## Bacteroides thetaiotaomicron DUF5722 domain-containing protein (BT_3381) [Q8A2C4]

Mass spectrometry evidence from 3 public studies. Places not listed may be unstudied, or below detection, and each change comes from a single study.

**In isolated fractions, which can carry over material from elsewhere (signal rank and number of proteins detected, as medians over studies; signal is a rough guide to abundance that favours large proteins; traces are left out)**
  cultured cells, outer membrane vesicles	no. 120 of 760 (1 study)
  cultured cells, membranes	no. 440 of 3200 (1 study)

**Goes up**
  outer membrane vesicles from cultures of Bacteroides thetaiotaomicron VPI-5482 | glucose-6-phosphate dehydrogenase (BT1221) deletion vs wild type | 1.6-fold (n=5)
  whole cells of Bacteroides thetaiotaomicron VPI-5482 | rokA (glucokinase) deletion vs wild type | 2.2-fold (n=5)
  whole cells of Bacteroides thetaiotaomicron VPI-5482 | rokA deletion in ppGpp0 background vs ppGpp0 alone | 2.5-fold (n=6)